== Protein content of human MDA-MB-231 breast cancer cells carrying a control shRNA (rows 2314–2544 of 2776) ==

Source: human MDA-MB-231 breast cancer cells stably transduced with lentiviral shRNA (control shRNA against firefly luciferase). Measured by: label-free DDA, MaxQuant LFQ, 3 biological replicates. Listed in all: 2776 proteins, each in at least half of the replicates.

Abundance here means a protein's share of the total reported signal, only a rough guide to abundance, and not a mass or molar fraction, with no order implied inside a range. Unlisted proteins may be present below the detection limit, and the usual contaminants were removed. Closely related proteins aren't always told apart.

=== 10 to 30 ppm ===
gene name	description
AAMP	Angio-associated migratory cell protein
ABHD10	Palmitoyl-protein thioesterase ABHD10, mitochondrial
ADAM9	Disintegrin and metalloproteinase domain-containing protein 9
ADD1	Alpha-adducin
AFG2A	ATPase family gene 2 protein homolog A
AGO2	Protein argonaute-2
AK6	Adenylate kinase isoenzyme 6
AKAP8	A-kinase anchor protein 8
ALDH16A1	Aldehyde dehydrogenase family 16 member A1
AP1S2	AP-1 complex subunit sigma-2
AP2S1	AP-2 complex subunit sigma
APOOL	MICOS complex subunit MIC27
ARAP1	Arf-GAP with Rho-GAP domain, ANK repeat and PH domain-containing protein 1
ARHGAP35	Rho GTPase-activating protein 35
ATP2B4	Plasma membrane calcium-transporting ATPase 4
ATP6V1E1	V-type proton ATPase subunit E 1
BABAM1	BRISC and BRCA1-A complex member 1
BCAT1	Branched-chain-amino-acid aminotransferase, cytosolic
BLVRB	Flavin reductase (NADPH)
BRI3BP	BRI3-binding protein
BROX	BRO1 domain-containing protein BROX
BTAF1	TATA-binding protein-associated factor 172
CARD19	Caspase recruitment domain-containing protein 19
CCDC12	Coiled-coil domain-containing protein 12
CCN2	CCN family member 2
CD274	Programmed cell death 1 ligand 1
CDCA8	Borealin
CDK2	Cyclin-dependent kinase 2
CDK5RAP3	CDK5 regulatory subunit-associated protein 3
CDKN2AIP	CDKN2A-interacting protein
CDS2	Phosphatidate cytidylyltransferase 2
CFDP1	Craniofacial development protein 1
CGAS	Cyclic GMP-AMP synthase
CIAO1	Probable cytosolic iron-sulfur protein assembly protein CIAO1
CMAS	N-acylneuraminate cytidylyltransferase
CNOT9	CCR4-NOT transcription complex subunit 9
COA4	Cytochrome c oxidase assembly factor 4 homolog, mitochondrial
COA7	Cytochrome c oxidase assembly factor 7
CSTF2T	Cleavage stimulation factor subunit 2 tau variant
CTCF	Transcriptional repressor CTCF
CWC22	Pre-mRNA-splicing factor CWC22 homolog
DDX49	Probable ATP-dependent RNA helicase DDX49
DDX52	Probable ATP-dependent RNA helicase DDX52
DERA	Deoxyribose-phosphate aldolase
DHFR/DHFR2	Dihydrofolate reductase
DIDO1	Death-inducer obliterator 1
DOHH	Deoxyhypusine hydroxylase
DYNLT1	Dynein light chain Tctex-type 1
ECHDC1	Ethylmalonyl-CoA decarboxylase
EMC3	ER membrane protein complex subunit 3
EPN1	Epsin-1
EPS15	Epidermal growth factor receptor substrate 15
ERC1	ELKS/Rab6-interacting/CAST family member 1
ERGIC1	Endoplasmic reticulum-Golgi intermediate compartment protein 1
FAHD1	Oxaloacetate tautomerase FAHD1, mitochondrial
FAR1	Fatty acyl-CoA reductase 1
FDFT1	Squalene synthase
FDXR	NADPH:adrenodoxin oxidoreductase, mitochondrial
FHL1	Four and a half LIM domains protein 1
FKBP5	Peptidyl-prolyl cis-trans isomerase FKBP5
FNBP1	Formin-binding protein 1
FUT8	Alpha-(1,6)-fucosyltransferase
GINS3	DNA replication complex GINS protein PSF3
GLRX	Glutaredoxin-1
GOLPH3	Golgi phosphoprotein 3
GOSR2	Golgi SNAP receptor complex member 2
GPHN	Gephyrin
GPKOW	G-patch domain and KOW motifs-containing protein
GRK2	Beta-adrenergic receptor kinase 1
GSTM3	Glutathione S-transferase Mu 3
GTF2B	Transcription initiation factor IIB
GTF2E1	General transcription factor IIE subunit 1
GTF3C3	General transcription factor 3C polypeptide 3
HELLS	Lymphoid-specific helicase
HGH1	Protein HGH1 homolog
HMGA2	High mobility group protein HMGI-C
IGFBP4	Insulin-like growth factor-binding protein 4
IRF2BP1	Interferon regulatory factor 2-binding protein 1
ITCH	E3 ubiquitin-protein ligase Itchy homolog
JUND	Transcription factor JunD
JUP	Junction plakoglobin
KIAA0319L	Dyslexia-associated protein KIAA0319-like protein
KIF20A	Kinesin-like protein KIF20A
KMT2A	Histone-lysine N-methyltransferase 2A
LACTB	Serine beta-lactamase-like protein LACTB, mitochondrial
LAMA5	Laminin subunit alpha-5
LARP7	La-related protein 7
LARS2	Leucine--tRNA ligase, mitochondrial
LAS1L	Ribosomal biogenesis protein LAS1L
LEMD3	Inner nuclear membrane protein Man1
LEO1	RNA polymerase-associated protein LEO1
LRRC20	Leucine-rich repeat-containing protein 20
LRRC8C	Volume-regulated anion channel subunit LRRC8C
LRWD1	Leucine-rich repeat and WD repeat-containing protein 1
LSR	Lipolysis-stimulated lipoprotein receptor
MAN2B1	Lysosomal alpha-mannosidase
MAOA	Amine oxidase [flavin-containing] A
MAP3K20	Mitogen-activated protein kinase kinase kinase 20
MAP7D1	MAP7 domain-containing protein 1
MARK2	Serine/threonine-protein kinase MARK2
MBD2	Methyl-CpG-binding domain protein 2
MED20	Mediator of RNA polymerase II transcription subunit 20
MED22	Mediator of RNA polymerase II transcription subunit 22
MFF	Mitochondrial fission factor
MINPP1	Multiple inositol polyphosphate phosphatase 1
MMP24OS	Protein MMP24OS
MRPL24	Large ribosomal subunit protein uL24m
MRPL34	Large ribosomal subunit protein bL34m
MRPL55	Large ribosomal subunit protein mL55
MRPL58	Large ribosomal subunit protein mL62
MRPS5	Small ribosomal subunit protein uS5m
MYO9B	Unconventional myosin-IXb
NAXE	NAD(P)H-hydrate epimerase
NDUFA13	NADH dehydrogenase [ubiquinone] 1 alpha subcomplex subunit 13
NDUFAB1	Acyl carrier protein, mitochondrial
NFS1	Cysteine desulfurase
NFXL1	NF-X1-type zinc finger protein NFXL1
NIBAN1	Protein Niban 1
NIF3L1	NIF3-like protein 1
NMD3	60S ribosomal export protein NMD3
NOL3	Nucleolar protein 3
NOM1	Nucleolar MIF4G domain-containing protein 1
NOP10	H/ACA ribonucleoprotein complex subunit 3
NR2C2AP	Nuclear receptor 2C2-associated protein
NR3C1	Glucocorticoid receptor
NRM	Nurim
NT5DC1	5'-nucleotidase domain-containing protein 1
NTMT1	N-terminal Xaa-Pro-Lys N-methyltransferase 1
NUDT4B/NUDT4/NUDT11/…	Diphosphoinositol polyphosphate phosphohydrolase NUDT4B
NUMB	Protein numb homolog
OS9	Protein OS-9
OXCT1	Succinyl-CoA:3-ketoacid coenzyme A transferase 1, mitochondrial
PFKM	ATP-dependent 6-phosphofructokinase, muscle type
PGM3	Phosphoacetylglucosamine mutase
PHAX	Phosphorylated adapter RNA export protein
PHF3	PHD finger protein 3
PHLDB2	Pleckstrin homology-like domain family B member 2
PHPT1	14 kDa phosphohistidine phosphatase
PITPNA	Phosphatidylinositol transfer protein alpha isoform
PLD3	5'-3' exonuclease PLD3
PLXNA1	Plexin-A1
POGZ	Pogo transposable element with ZNF domain
POLR1F	DNA-directed RNA polymerase I subunit RPA43
PPP2R1B	Serine/threonine-protein phosphatase 2A 65 kDa regulatory subunit A beta isoform
PPP2R5E	Serine/threonine-protein phosphatase 2A 56 kDa regulatory subunit epsilon isoform
PRIM2	DNA primase large subunit
PROCR	Endothelial protein C receptor
PSMB8	Proteasome subunit beta type-8
PTGES2	Prostaglandin E synthase 2
PTPN23	Tyrosine-protein phosphatase non-receptor type 23
PURB	Transcriptional regulator protein Pur-beta
QTRT1	Queuine tRNA-ribosyltransferase catalytic subunit 1
RAB5A	Ras-related protein Rab-5A
RAB5B	Ras-related protein Rab-5B
RASA1	Ras GTPase-activating protein 1
RBBP5	Retinoblastoma-binding protein 5
RBM34	RNA-binding protein 34
RBM5	RNA-binding protein 5
RBM6	RNA-binding protein 6
RER1	Protein RER1
RFC1	Replication factor C subunit 1
RNASEH2C	Ribonuclease H2 subunit C
RNF114	E3 ubiquitin-protein ligase RNF114
RPRD2	Regulation of nuclear pre-mRNA domain-containing protein 2
RSF1	Remodeling and spacing factor 1
RSL24D1	Probable ribosome biogenesis protein RLP24
SBNO1	Protein strawberry notch homolog 1
SEC24B	Protein transport protein Sec24B
SEMA7A	Semaphorin-7A
SLC35B2	Adenosine 3'-phospho 5'-phosphosulfate transporter 1
SLC35F2	Solute carrier family 35 member F2
SNTB2	Beta-2-syntrophin
SNX12	Sorting nexin-12
SRA1	Steroid receptor RNA activator 1
STK4	Serine/threonine-protein kinase 4
STX4	Syntaxin-4
SYNJ2BP	Synaptojanin-2-binding protein
TAP1	Antigen peptide transporter 1
TBL1XR1	F-box-like/WD repeat-containing protein TBL1XR1
TIPRL	TIP41-like protein
TK1	Thymidine kinase, cytosolic
TMA16	Translation machinery-associated protein 16
TOLLIP	Toll-interacting protein
TOP3A	DNA topoisomerase 3-alpha
TSC22D4/TSC22D3/TSC22D1	TSC22 domain family protein 4
TSEN34	tRNA-splicing endonuclease subunit Sen34
TSNAX	Translin-associated protein X
UBASH3B	Ubiquitin-associated and SH3 domain-containing protein B
UBL4A	Ubiquitin-like protein 4A
UBLCP1	Ubiquitin-like domain-containing CTD phosphatase 1
UBXN4	UBX domain-containing protein 4
UPP1	Uridine phosphorylase 1
USP48	Ubiquitin carboxyl-terminal hydrolase 48
UTP15	U3 small nucleolar RNA-associated protein 15 homolog
VPS4A	Vacuolar protein sorting-associated protein 4A
WASF2	Actin-binding protein WASF2
WDR44	WD repeat-containing protein 44
WTAP	Pre-mRNA-splicing regulator WTAP
XPNPEP1	Xaa-Pro aminopeptidase 1
ZCCHC8	Zinc finger CCHC domain-containing protein 8
ZNF512	Zinc finger protein 512

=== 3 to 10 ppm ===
gene	protein
ACSS3	Acyl-CoA synthetase short-chain family member 3, mitochondrial
AGFG1	Arf-GAP domain and FG repeat-containing protein 1
ARFGEF2	Brefeldin A-inhibited guanine nucleotide-exchange protein 2
ARL6IP4	ADP-ribosylation factor-like protein 6-interacting protein 4
ATP2C1	Calcium-transporting ATPase type 2C member 1
BACC1	BPTF-associated chromatin complex component 1
DCAF13	DDB1- and CUL4-associated factor 13
DHX37	Probable ATP-dependent RNA helicase DHX37
EXOC4	Exocyst complex component 4
FSTL1	Follistatin-related protein 1
HDHD5	Haloacid dehalogenase-like hydrolase domain-containing 5
HS2ST1	Heparan sulfate 2-O-sulfotransferase 1
IGF2BP3	Insulin-like growth factor 2 mRNA-binding protein 3
L1CAM	Neural cell adhesion molecule L1
MAP4K4	Mitogen-activated protein kinase kinase kinase kinase 4
MECP2	Methyl-CpG-binding protein 2
MIX23	Protein MIX23
MRM3	rRNA methyltransferase 3, mitochondrial
MRPL41	Large ribosomal subunit protein mL41
PDIA5	Protein disulfide-isomerase A5
PKN1	Serine/threonine-protein kinase N1
PRIM1	DNA primase small subunit
SEC24D	Protein transport protein Sec24D
SENP3	Sentrin-specific protease 3
SORT1	Sortilin
SRSF4	Serine/arginine-rich splicing factor 4
TSEN15	tRNA-splicing endonuclease subunit Sen15
UBAP2	Ubiquitin-associated protein 2
VPS45	Vacuolar protein sorting-associated protein 45
WIZ	Protein Wiz